## Small ribosomal subunit protein uS14 (rpsN) in Bacteroides thetaiotaomicron [Q8A489]

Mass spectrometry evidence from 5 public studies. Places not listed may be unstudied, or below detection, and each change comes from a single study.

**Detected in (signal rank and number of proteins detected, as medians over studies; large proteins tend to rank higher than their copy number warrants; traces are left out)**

  cultured cells (Bacteroides thetaiotaomicron with Agathobacter rectalis) [no. 220 of 2000 (1 study)]
  cultured cells [no. 220 of 1900 (4 studies, 110 to 580)]

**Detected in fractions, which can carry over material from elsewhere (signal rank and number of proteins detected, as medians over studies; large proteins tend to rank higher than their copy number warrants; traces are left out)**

  cultured cells, membranes [no. 150 of 3200 (1 study)]

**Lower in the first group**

  Bacteroides thetaiotaomicron VPI-5482 cultures in minimal medium; egg-white protein vs glucose as sole carbon source: 2.1x (n=3)
  Bacteroides thetaiotaomicron VPI-5482 cultures in minimal medium; mucin vs glucose as sole carbon source: 2x (n=3)
  Bacteroides thetaiotaomicron VPI-5482 cultures in minimal medium; soy protein vs glucose as sole carbon source: 2x (n=3)
  Bacteroides thetaiotaomicron VPI-5482 cultures in minimal medium; yeast protein vs glucose as sole carbon source: 1.8x (n=3)
  Bacteroides thetaiotaomicron grown anaerobically in mGAM medium; co-culture with Agathobacter rectalis vs mono-culture: 1.8x (n=4)
  whole cells of Bacteroides thetaiotaomicron VPI-5482; rokA deletion in ppGpp0 background vs ppGpp0 alone: 1.9x (n=6)